**Amuc_0289 PpiC-type peptidyl-prolyl cis-trans isomerase, Akkermansia muciniphila**

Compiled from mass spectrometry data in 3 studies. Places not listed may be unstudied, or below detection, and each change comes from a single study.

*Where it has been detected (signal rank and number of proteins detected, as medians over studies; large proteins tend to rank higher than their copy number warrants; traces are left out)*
* cultured cells [#540 of 1100 (2 studies, 480 to 590)]

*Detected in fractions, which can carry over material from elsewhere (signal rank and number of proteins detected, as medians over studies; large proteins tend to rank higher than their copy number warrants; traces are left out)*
* cultured cells, extracellular vesicles [#170 of 1200 (1 study)]

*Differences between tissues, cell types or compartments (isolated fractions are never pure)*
* secreted fractions of Akkermansia muciniphila culture medium | extracellular vesicles vs EV-free supernatant | 3.8-fold higher (n=3)